**Actin-binding protein WASF1 (WASF1), Homo sapiens [Q92558]**

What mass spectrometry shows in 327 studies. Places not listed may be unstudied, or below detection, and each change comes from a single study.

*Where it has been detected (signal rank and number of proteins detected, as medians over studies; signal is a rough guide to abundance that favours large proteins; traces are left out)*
  perirhinal cortex: no. 370 of 4900 (1 study)
  CA1 region of hippocampus: no. 510 of 5300 (1 study)
  trophectoderm-like cells: no. 720 of 8600 (1 study)
  hippocampus: no. 520 of 4100 (4 studies, 460 to 740)
  entorhinal cortex: no. 570 of 4800 (1 study)
  amygdala: no. 340 of 1700 (1 study)
  QBI-293 cells: no. 770 of 7000 (1 study)
  brain organoids (Homo sapiens with Oropouche virus): no. 690 of 5200 (1 study)
  premotor cortex: no. 580 of 3700 (1 study)
  cerebral cortex: no. 770 of 5500 (5 studies, 530 to 1000)
  dentate gyrus: no. 740 of 4900 (1 study)
  frontal cortex: no. 650 of 3500 (6 studies, 480 to 1800)
  temporal cortex: no. 810 of 4800 (2 studies, 740 to 880)
  cholangiocytes: no. 1100 of 7500 (1 study)
  motor cortex: no. 840 of 3000 (1 study)
  middle temporal gyrus: no. 910 of 3200 (1 study)
  midbrain organoids: no. 800 of 2500 (1 study)
  brain: no. 1100 of 4700 (5 studies, 700 to 3300)
  dorsolateral prefrontal cortex: no. 900 of 2800 (1 study)
  sensorimotor cortex: no. 1100 of 3200 (1 study)
  cortical plate: no. 950 of 2600 (1 study)
  substantia nigra: no. 1300 of 4800 (3 studies, 570 to 2000)
  prefrontal cortex: no. 800 of 1600 (3 studies, 550 to 900)
  MelJuSo cells: no. 1600 of 6700 (1 study)
  neurons: no. 1600 of 5800 (1 study)
  frontal lobe: no. 1200 of 3000 (1 study)
  white matter: no. 1100 of 2600 (3 studies, 420 to 1300)
  double-positive cells: no. 1700 of 5800 (1 study)
  soleus muscle: no. 1800 of 5800 (1 study)
  Mast97 cells: no. 2200 of 8700 (1 study)
  cortical neurons: no. 1100 of 2200 (1 study)
  induced neurons: no. 2100 of 6700 (4 studies, 1100 to 2600)
  MAST109 cells: no. 2400 of 8700 (1 study)
  telencephalic organoids: no. 2000 of 5900 (1 study)
  temporal lobe: no. 1700 of 3800 (1 study)
  pluripotent stem cell-derived neurons: no. 1700 of 4100 (1 study)
  iPSC-derived neurons: no. 2200 of 6900 (5 studies, 1600 to 3800)
  endothelial colony forming cells: no. 2500 of 8300 (1 study)
  OVCAR-8 cells: no. 2200 of 6300 (2 studies, 120 to 4300)
  T-ALL cells: no. 2400 of 7500 (1 study)
  blood platelets: no. 1700 of 3700 (2 studies, 1600 to 1900)
  neural progenitor cells: no. 2500 of 7300 (3 studies, 2400 to 2900)
  iPSC-derived neural cells: no. 2700 of 8300 (1 study)
  KCNR cells: no. 2800 of 8700 (1 study)
  occipital cortex: no. 1800 of 3800 (1 study)
  neuroblastoma cells: no. 1900 of 3800 (1 study)
  glioblastoma tumor: no. 1700 of 3100 (1 study)
  COR-L24 cells: no. 2800 of 8500 (1 study)
  TT cells: no. 2800 of 8100 (1 study)
  ventricular zone: no. 1600 of 2600 (1 study)
  SU-DIPGXIII cells: no. 1600 of 2600 (1 study)
  Kasumi-1 cells: no. 1800 of 3000 (1 study)
  NBL-S cells: no. 2000 of 3900 (1 study)
  cortical organoids: no. 2200 of 4900 (4 studies, 1000 to 2700)
  NLF cells: no. 2000 of 3600 (1 study)
  HEK293 Flp-In cells: no. 3000 of 8400 (1 study)
  platelets: no. 1900 of 3300 (2 studies, 1800 to 2000)
  iPSC-derived astrocytes: no. 2800 of 6900 (2 studies, 1400 to 4100)
  LGG275 astrocytoma cells: no. 2400 of 5300 (1 study)
  cerebellum: no. 2100 of 3700 (3 studies, 1300 to 2500)
  NALM-6 cells: no. 3100 of 8100 (1 study)
  iPSC-derived cardiomyocytes: no. 2800 of 6500 (3 studies, 1200 to 6700)
  Ramos cells: no. 2800 of 6700 (2 studies, 2200 to 3500)
  NB1 cells: no. 3200 of 8300 (2 studies, 2100 to 4200)
  iPSC-derived neuronal cells: no. 3000 of 7600 (1 study)
  medulloblastoma tumor: no. 3200 of 8300 (1 study)
  iPSC-derived cortical neurons: no. 2700 of 5500 (2 studies, 1600 to 3800)
  SH-SY5Y cells: no. 3200 of 7500 (12 studies, middle half 2700 to 3800)
  SK-N-BE(2) cells: no. 3000 of 6600 (2 studies)
  Flp-In 293 cells: no. 3300 of 7700 (1 study)
  neural stem cells: no. 3500 of 8400 (2 studies, 3300 to 3600)
  iPSC-derived dopaminergic neurons: no. 3500 of 8800 (1 study)
  cerebral organoids: no. 3100 of 6500 (6 studies, 1900 to 4400)
  HEK293 cells: no. 3300 of 7100 (24 studies, middle half 2400 to 3800)
  Merkel cell carcinoma xenograft tumor (Homo sapiens with Mus musculus): no. 4000 of 11000 (1 study)
  SK-N-BE(2) cells (Homo sapiens with Human alphaherpesvirus 3): no. 2900 of 5600 (1 study)
  cancer cell lines: no. 3400 of 7300 (1 study)
  MDA-MB-231 cells: no. 3800 of 9300 (3 studies, 3800 to 3900)
  Ewing sarcoma xenograft tumors (Homo sapiens with Mus musculus): no. 3000 of 5600 (1 study)
  VL-17A cells: no. 3200 of 6100 (1 study)
  KBM-7 cells: no. 3500 of 7500 (1 study)
  parietal cortex: no. 2500 of 3700 (1 study)
  medulloblastoma: no. 3600 of 7700 (2 studies, 3200 to 4000)
  HAP1 cells: no. 3500 of 7200 (8 studies, middle half 3000 to 4400)
  HEK293T cells: no. 3500 of 7000 (23 studies, middle half 2700 to 3800)
  Flp-In T-REx 293 cells: no. 3800 of 8300 (1 study)
  iPSC-derived midbrain dopaminergic neurons: no. 3400 of 6800 (2 studies, 3200 to 3600)
  MIA PaCa-2 cells: no. 3500 of 6800 (3 studies, 2800 to 4100)
  glioblastoma: no. 3400 of 6400 (3 studies, 2300 to 5600)
  SW1463 cells: no. 4000 of 8600 (1 study)
  MOLT-4 cells: no. 3000 of 5000 (1 study)
  D283 Med cells: no. 4300 of 9600 (1 study)
  SEM cells: no. 4000 of 8100 (1 study)
  peripheral blood mononuclear cells: no. 3600 of 6600 (1 study)
  Jurkat cells: no. 3700 of 6800 (11 studies, middle half 2500 to 4800)
  TEX cells: no. 3700 of 6800 (1 study)
  1BR3-hTERT cells: no. 3900 of 7400 (1 study)
  urothelial cells (Homo sapiens with BK polyomavirus): no. 3900 of 7500 (1 study)
  ovarian clear cell carcinoma cells: no. 3500 of 6100 (1 study)
  HEL cells: no. 3400 of 5500 (1 study)
  prostate cancer cells: no. 4500 of 9600 (1 study)
  HFFF-TERT fibroblasts (Homo sapiens with Human betaherpesvirus 5): no. 4000 of 7800 (1 study)
  SaOS-2 cells: no. 3800 of 7000 (1 study)
  SUM159PT cells: no. 3700 of 6400 (1 study)
  22Rv1 cells: no. 4000 of 7300 (1 study)
  U937 cells: no. 3900 of 6800 (2 studies, 3800 to 3900)
  granulosa cells: no. 3300 of 5200 (2 studies, 2900 to 3800)
  embryoid bodies: no. 4000 of 7200 (1 study)
  renal proximal tubular epithelial cells: no. 4100 of 7500 (1 study)
  HFFF2 cells (Homo sapiens with Human betaherpesvirus 5): no. 3900 of 6800 (1 study)
  embryonic stem cells: no. 4600 of 9300 (2 studies, 4000 to 5100)
  SW620 cells: no. 4200 of 7900 (1 study)
  HFFF2 cells: no. 3900 of 6700 (1 study)
  BE(2)-C cells: no. 4100 of 7400 (1 study)
  renal proximal tubular epithelial cells (Homo sapiens with BK polyomavirus): no. 4200 of 7500 (1 study)
  urothelial cells: no. 4200 of 7500 (1 study)
  AsPC-1 cells: no. 3900 of 6700 (1 study)
  EA.hy926 cells: no. 4300 of 7900 (2 studies)
  SK-MEL-147 cells: no. 4400 of 8000 (1 study)
  U2OS cells: no. 4300 of 7700 (6 studies, 3800 to 5600)
  A549 cells: no. 4400 of 7900 (7 studies, 1700 to 6000)
  RS4;11 cells: no. 3800 of 5800 (1 study)
  differentiated neural progenitor cells: no. 3800 of 5900 (1 study)
  HCT116 cells: no. 4000 of 6700 (9 studies, middle half 3800 to 4700)
  A375 cells: no. 4300 of 7400 (2 studies, 4100 to 4500)
  SW480 cells: no. 4500 of 8200 (4 studies, 3800 to 5900)
  HEL92.1.7 cells: no. 3800 of 5800 (1 study)
  giant cell tumor of bone cells: no. 4200 of 7000 (1 study)
  Ewing sarcoma cells: no. 4300 of 7300 (1 study)
  PANC-1 cells: no. 4300 of 7200 (4 studies, 3900 to 5100)
  NCI-H2030 cells: no. 4100 of 6500 (2 studies, 2800 to 5300)
  germinal vesicle oocytes: no. 3900 of 6000 (1 study)
  hTERT RPE-1 cells: no. 4000 of 6100 (2 studies, 2200 to 5800)
  luminal progenitor cells: no. 3900 of 5800 (1 study)
  MDA-MB-468 cells: no. 5300 of 11000 (1 study)
  Huh7 cells: no. 4600 of 8200 (5 studies, 4400 to 5800)
  2-cell embryo: no. 4000 of 6100 (1 study)
  HT-1080 cells: no. 4700 of 8500 (2 studies, 4500 to 5000)
  T-REx-293 cells: no. 4900 of 8900 (1 study)
  LM2 cells: no. 4400 of 7400 (1 study)
  HepG2 cells: no. 4600 of 8000 (8 studies, middle half 3600 to 5500)
  foreskin fibroblasts: no. 4400 of 7200 (1 study)
  BLM cells: no. 4500 of 7700 (1 study)
  induced pluripotent stem cells: no. 4600 of 7900 (9 studies, middle half 4100 to 5000)
  HT-29 cells: no. 4800 of 8300 (2 studies, 4200 to 5300)
  BT-549 cells: no. 4500 of 7500 (1 study)
  MRC-5 cells: no. 4000 of 5900 (1 study)
  NCI-H1975 cells: no. 4700 of 7900 (1 study)
  MRC-5 cells (Homo sapiens with Simian adenovirus Y25 with Severe acute respiratory syndrome coronavirus 2): no. 4000 of 5900 (1 study)
  fibroblasts (Homo sapiens with human cytomegalovirus): no. 4300 of 6600 (1 study)
  EOL-1 cells: no. 4100 of 5900 (1 study)
  MCF-7 cells: no. 4700 of 7800 (5 studies, 4100 to 5100)
  colon cancer cells: no. 4200 of 6100 (1 study)
  A2780 cells: no. 4700 of 7600 (2 studies, 4600 to 4800)
  U-87 MG cells: no. 4700 of 7400 (1 study)
  SK-MEL-2 cells: no. 4400 of 6600 (1 study)
  GSC456 glioblastoma stem cells: no. 4600 of 7000 (1 study)
  K562 cells: no. 4800 of 7800 (4 studies, 4000 to 5200)
  SNU-C5 cells: no. 4900 of 8000 (1 study)
  aortic endothelial cells: no. 5200 of 8600 (1 study)
  kidney endothelial cells: no. 5100 of 8500 (1 study)
  SNU-C5 cells (Homo sapiens with Escherichia coli): no. 5300 of 9100 (1 study)
  LPS141 cells: no. 5100 of 8200 (1 study)
  RKO cells: no. 4800 of 7100 (4 studies, 2400 to 5100)
  1321N1 cells: no. 5900 of 11000 (1 study)
  PSN1 cells: no. 5400 of 8900 (1 study)
  lung endothelial cells: no. 5300 of 8500 (1 study)
  lentoid bodies: no. 5400 of 8700 (1 study)
  BT-20 cells: no. 5200 of 8100 (1 study)
  Huh7 cells (Homo sapiens with MERS coronavirus): no. 4800 of 6900 (1 study)
  osteosarcoma cells: no. 4900 of 7100 (1 study)
  OV81.2 cells: no. 4900 of 7200 (1 study)
  MCF10A cells: no. 4900 of 7300 (2 studies, 4800 to 5000)
  mesenchymal stem cells: no. 5000 of 7500 (1 study)
  brain endothelial cells: no. 5300 of 8500 (1 study)
  A431 cells: no. 5200 of 7900 (1 study)
  VCaP cells: no. 4900 of 7100 (1 study)
  HUVEC: no. 5400 of 8500 (3 studies, 3900 to 6000)
  retinal pigment epithelium: no. 5000 of 7100 (1 study)
  PC-3 cells: no. 5200 of 7600 (3 studies, 3900 to 5500)
  iPSC-derived astrocytes (Homo sapiens with JC polyomavirus): no. 5200 of 7600 (1 study)
  LS180 cells: no. 6400 of 11000 (1 study)
  cardiac endothelial cells: no. 5700 of 8400 (1 study)
  HaCaT cells: no. 6000 of 9000 (2 studies, 5600 to 6400)
  kidney tubular epithelial cells: no. 6100 of 9200 (1 study)
  liver endothelial cells: no. 5800 of 8400 (1 study)
  ARPE-19 cells: no. 5800 of 8300 (1 study)
  IMR-90 cells: no. 6000 of 8500 (1 study)
  SK-MEL-28 cells: no. 6800 of 11000 (1 study)

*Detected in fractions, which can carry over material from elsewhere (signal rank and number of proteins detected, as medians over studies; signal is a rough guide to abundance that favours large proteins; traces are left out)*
  hippocampus, extracellular vesicles: no. 65 of 870 (1 study)
  caudate nucleus, extracellular vesicles: no. 110 of 840 (1 study)
  prefrontal cortex, extracellular vesicles: no. 180 of 820 (1 study)
  cerebral cortex, microvessels: no. 840 of 6100 (1 study)
  hippocampus, lysis buffer extract: no. 720 of 4300 (1 study)
  cerebral cortex, synaptoneurosomes: no. 810 of 5400 (1 study)
  white matter, extracellular vesicles: no. 690 of 3500 (1 study)
  hippocampus, RIPA buffer extract: no. 800 of 4200 (1 study)
  iPSC-derived motor neurons, synaptosomes: no. 990 of 3300 (1 study)
  brain white matter, myelin: no. 1300 of 4600 (1 study)
  NBL-S cells, plasma membrane: no. 1400 of 4800 (1 study)
  angular gyrus, sarkosyl-insoluble fraction: no. 1800 of 7500 (1 study)

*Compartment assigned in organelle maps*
  cytosol, including cytoskeleton: HCC827 cells, NCI-H322 cells
  cytosol: NCI-H2009 cells, SGBS preadipocytes

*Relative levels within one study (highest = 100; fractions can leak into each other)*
  bone cancer cell lines 100, haematopoietic and lymphoid cancer cell lines 54, autonomic ganglia cancer cell lines 48, soft tissue cancer cell lines 42, down to stomach cancer cell lines 20
  LCC2 cells 100, BT-549 cells 71, HCC1187 cells 58, HCC1569 cells 58, down to HCC70 cells 34
  CAL-51 cells 100, BT-20 cells 69, T47D cells 37, HCC1419 cells 36, down to MDA-MB-157 cells 30
  MDA-MB-468 cells 100, BT-549 cells 88, SUM185PE cells 76, MDA-MB-231 cells 68, down to HCC2157 cells 48
  cortical neurons 100, neural progenitor cells 25, induced pluripotent stem cells 16
  COG-LL-402h cells 100, COG-LL-319h cells 90, 380 cells 89, RCH-ACV cells 81, down to PEER cells 19
  TT cells 100, COR-L24 cells 100, KYSE-270 cells 1, SU.86.86 cells 1
  SK-MEL-2 cells 100, SK-MEL-147 cells 81, BLM cells 72, NCI-H1975 cells 70, down to MCF7 cells 40
  PH5CM-LTb1 cells 100, HLE cells 92, PH5CH cells 88, SNU-182 cells 82, down to Huh-6 cells 8

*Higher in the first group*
  osteogenic induction for 14 days vs growth medium (day 0), control shRNA cells [human ASC/TERT1 adipose-derived mesenchymal stem cells carrying a control shRNA vector]: 1.9× (n=3)
  EBV infection (4 days) vs uninfected [primary B cells isolated from human peripheral blood and cultured]: 2.5× (n=3)
  EBV infection (7 days) vs uninfected [primary B cells isolated from human peripheral blood and cultured]: 2.5× (n=3)
  EBV infection (14 days) vs uninfected [primary B cells isolated from human peripheral blood and cultured]: 2.1× (n=3)
  day 43 vs day 0 of differentiation [human cerebral organoids derived from stem cells]: 1.6× (n=4)
  day 70 vs day 0 of differentiation [human cerebral organoids derived from stem cells]: 2.4× (n=4)
  day 120 vs day 0 of differentiation [human cerebral organoids derived from stem cells]: 2.2× (n=4)
  doxycycline-induced EWSR1-FLI1 knockdown vs untreated [human CHLA-10 Ewing sarcoma cells with doxycycline-inducible EWSR1-FLI1 shRNA]: 1.7× (n=3)
  neurons vs neural progenitor cells [cortical neurons differentiated from human induced pluripotent stem cells vs neural progenitor cells differentiated from human induced pluripotent stem cells]: 3.9× (n=6)
  cortical organoids (IDMA medium) vs undifferentiated iPSCs [10-week cortical organoids differentiated from human induced pluripotent stem cells vs human induced pluripotent stem cells (UCLiOO017-A-1 line)]: 16× (n=3)
  cortical organoids (BrainPhys medium) vs undifferentiated iPSCs [10-week cortical organoids differentiated from human induced pluripotent stem cells vs human induced pluripotent stem cells (UCLiOO017-A-1 line)]: 6.1× (n=3)
  14 days of differentiation (PBS) vs undifferentiated [human neural stem cells differentiated in culture for 14 days vs human neural stem cells in culture]: 2.7× (n=3)
  embryoid bodies vs iPSCs [embryoid bodies differentiated from human hi12 iPSCs vs human hi12 induced pluripotent stem cells]: 1.3× (n=3)
  embryoid body differentiation vs undifferentiated stem cells [embryoid bodies differentiated from human H9 embryonic stem cells vs human H9 embryonic stem cells]: 1.3× (n=3)
  Ngn2-induced neurons (18 days) vs hiPSCs [human hiPSC-derived Ngn2-induced neurons vs human hiPSCs]: 6.1× (n=2)
  day 1 vs day 0 of neuronal differentiation [H9 human embryonic stem cells differentiating into induced neurons by NGN2 induction]: 1.6× (n=2)
  day 2 vs day 0 of neuronal differentiation [H9 human embryonic stem cells differentiating into induced neurons by NGN2 induction]: 1.9× (n=2)
  day 4 vs day 0 of neuronal differentiation [H9 human embryonic stem cells differentiating into induced neurons by NGN2 induction]: 1.9× (n=2)
  day 6 vs day 0 of neuronal differentiation [H9 human embryonic stem cells differentiating into induced neurons by NGN2 induction]: 2.4× (n=2); this study has 3 more such comparisons
  9 days of differentiation vs undifferentiated iPSCs [human iPSC-derived NGN2-induced glial-free excitatory neurons (igNeurons) differentiated from iPSCs]: 5× (n=3)
  day 15 vs day 9 of differentiation [human iPSC-derived NGN2-induced glial-free excitatory neurons (igNeurons) differentiated from iPSCs]: 1.6× (n=3)
  day 40 neurons vs undifferentiated iPSCs [human iPSC-derived NGN2-induced glial-free excitatory neurons (igNeurons) differentiated from iPSCs]: 8.7× (n=3)
  day 7 of neuronal induction vs undifferentiated iPSCs [human iPSC-derived cells carrying doxycycline-inducible NGN2, cultured feeder-free]: 5.3× (n=3)
  day 14 of neuronal induction vs undifferentiated iPSCs [human iPSC-derived cells carrying doxycycline-inducible NGN2, cultured feeder-free]: 5.8× (n=3)
  iPSC-derived endothelial cells (day 21) vs undifferentiated iPSCs [human iPSC-derived endothelial cells vs human induced pluripotent stem cells]: 5.1× (n=3)
  day 7 of neuronal differentiation vs undifferentiated iPSCs [human KOLF2.1J iPSCs differentiated into neurons in culture]: 3.9× (n=5)
  day 10 of neuronal differentiation vs undifferentiated iPSCs [human KOLF2.1J iPSCs differentiated into neurons in culture]: 7.2× (n=5)
  day 14 of neuronal differentiation vs undifferentiated iPSCs [human KOLF2.1J iPSCs differentiated into neurons in culture]: 9.1× (n=5)
  day 21 of neuronal differentiation vs undifferentiated iPSCs [human KOLF2.1J iPSCs differentiated into neurons in culture]: 10× (n=5)
  day 28 of neuronal differentiation vs undifferentiated iPSCs [human KOLF2.1J iPSCs differentiated into neurons in culture]: 12× (n=5)
  differentiation day 3 (72 h) vs proliferating myoblasts (day -1) [immortalized human KM155C25 skeletal muscle satellite cells]: 1.5× (n=3)
  differentiation day 4 (96 h) vs proliferating myoblasts (day -1) [immortalized human KM155C25 skeletal muscle satellite cells]: 1.6× (n=3)
  day 15 of differentiation vs day 0, wild type [human LUHMES cells differentiated towards neurons in culture]: 4.8× (n=3)
  large cell neuroendocrine carcinoma vs adenocarcinoma [early-stage non-small cell lung cancer tumours]: 1.8× (n=10)
  differentiation time point 10 vs time point 1 [human iPSC-derived patterned motor neurons]: 5.7× (n=2)
  RMC-7977 (168 h) vs DMSO [human PANC-1 pancreatic cancer cells]: 1.6× (n=3)
  doxycycline-induced EWSR1-FLI1 knockdown vs untreated [human POE Ewing sarcoma cells with doxycycline-inducible EWSR1-FLI1 shRNA]: 1.6× (n=3)
  differentiated vs undifferentiated, wild type [human SH-SY5Y neuroblastoma cells]: quantified only in Diff WT (n=3)
  day 90 vs day 60 [intact dorsal forebrain-enriched telencephalic organoids grown from human H9 embryonic stem cells]: 1.4× (n=3)

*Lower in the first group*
  development group (neonates and infants) vs children and adults [brain microvessels isolated from post-mortem human cortex]: 2.1× (n=10)
  cysteine-free medium vs complete medium (24 h) [human HEK293T cells]: 1.5× (n=4)
  MG132 vs DMSO in cysteine-free medium [human HEK293T cells]: 1.9× (n=4)
  induced hepatocytes vs iPSCs, both control [induced hepatocytes differentiated from human iPSCs in culture vs human induced pluripotent stem cells]: quantified only in iPSC control (n=5)
  JC polyomavirus infection (day 21) vs mock infection [small extracellular vesicles from the supernatant of human iPSC-derived astrocytes]: 2.1× (n=4)
  day 7 of differentiation vs day 0 iPSCs [human Ff-I01 iPSCs differentiated into hepatocyte-like cells in 2D culture]: 3.3× (n=3)
  day 9 of differentiation vs day 0 iPSCs [human Ff-I01 iPSCs differentiated into hepatocyte-like cells in 2D culture]: 2.7× (n=3)
  day 11 of differentiation vs day 0 iPSCs [human Ff-I01 iPSCs differentiated into hepatocyte-like cells in 2D culture]: 3.4× (n=3)
  day 13 of differentiation vs day 0 iPSCs [human Ff-I01 iPSCs differentiated into hepatocyte-like cells in 2D culture]: 3.1× (n=3); this study has 2 more such comparisons
  LNCaP prostate cancer cells vs benign RWPE-1 cells, both in MEM [human LNCaP prostate cancer cells vs human RWPE-1 benign prostate epithelial cells]: quantified only in RWPE-1 MEM (n=3)
  day 18 vs day 0 of neuronal induction, 3D culture [human ReNcell neural stem cells differentiated into neurons]: 1.6× (n=2)
  retinoic acid then retinoic acid plus TPA in 10% FBS for 6 days vs undifferentiated [human SH-SY5Y neuroblastoma cells]: 1.6× (n=3)
  semantic dementia vs non-demented controls [laser-microdissected grey matter of temporal cortex from human post-mortem brain]: 1.8× (n=22)

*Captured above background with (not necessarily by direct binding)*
  EPHB6-BirA*-FLAG pull-down vs YFP-BirA*-FLAG control [streptavidin pull-downs from human Flp-In T-REx HEK293 cells expressing BirA* fusion proteins, treated with tetracycline and biotin]: 9.2× (n=3)
  LYN-miniTurbo pull-down vs GFP-miniTurbo, both DMSO [streptavidin pull-downs of miniTurbo proximity labelling in human Flp-In T-REx 293 cells]: 4× (n=3)
  NEK5-BioID pull-down vs empty-vector BioID [streptavidin pull-downs of biotinylated proteins from human MCF-10A breast epithelial cells stably expressing BioID fusions]: quantified only in NEK5-BioID (n=3)

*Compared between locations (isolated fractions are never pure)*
  density fraction 7 (mitochondria-enriched EVs) vs fraction 4 (endo-lysosomal-enriched EVs) [extracellular vesicles isolated by density gradient from postmortem brain tissue of individuals with Alzheimer's disease]: 2.2× lower (n=8)
  density fraction 8 vs fraction 1 [extracellular vesicles isolated by density gradient from postmortem brain tissue of individuals with Alzheimer's disease]: 2.3× lower (n=5)
  isolated cerebral vessels vs bulk cortical tissue [cortical brain tissue of healthy adult humans]: 10× lower (n=4)
  HepG2 cells vs PH5CH hepatocytes [Homo sapiens]: 2.5× lower (n=3)
  neurites vs somata, wild-type ZNF804A [Homo sapiens iPSC-derived cortical neurons]: 1.8× higher (n=5)
  30,000 g pellet vs 10,000 g pellet [extracellular vesicles from conditioned medium of human Jurkat cells]: 2.3× higher (n=3)
  hSYN1::dTomato+ neurons vs SOX2::EGFP+ progenitors at day 40 [Homo sapiens]: 1.6× higher (n=3)
  hSYN1::dTomato+ neurons vs SOX2::EGFP+ progenitors at day 60 [Homo sapiens]: 1.4× higher (n=3)
  hSYN1::dTomato+ neurons vs SOX2::EGFP+ progenitors at day 90 [Homo sapiens]: 1.6× higher (n=3)
  hSYN1::dTomato+ neurons vs SOX2::EGFP+ progenitors at day 120 [Homo sapiens]: 1.6× higher (n=3)
  ductal organoids vs exocrine tissue [Homo sapiens]: quantified only in Exocrine tissue (n=2)

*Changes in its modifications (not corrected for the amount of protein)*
  S310 phosphorylation (Q92558): 10% serum (10 min) vs untreated [human cardiac myocytes (HCM) in culture]: 3× lower (n=4)
  S310 phosphorylation (Q92558): 10% serum (10 min) vs untreated [human HaCaT cells]: 1.7× lower (n=4)
  S310 phosphorylation (Q92558): glucagon vs vehicle [human hepatocellular carcinoma cells, phosphopeptide-enriched]: 1.9× lower (n=4)
  S310 phosphorylation (Q92558): 10 µM ALGERNON (72 h) vs untreated [human U251 glioblastoma cells]: 1.6× lower (n=4)
  S333 phosphorylation (Q92558): 10% serum (10 min) vs untreated [human cardiac myocytes (HCM) in culture]: 3.1× lower (n=4)
  S489 phosphorylation (Q92558): 10% serum (10 min) vs untreated [human DLD-1 cells]: 8.1× higher (n=4)
  S489 phosphorylation (Q92558): 10% serum (10 min) vs untreated [human ML-1 cells]: 11× higher (n=4)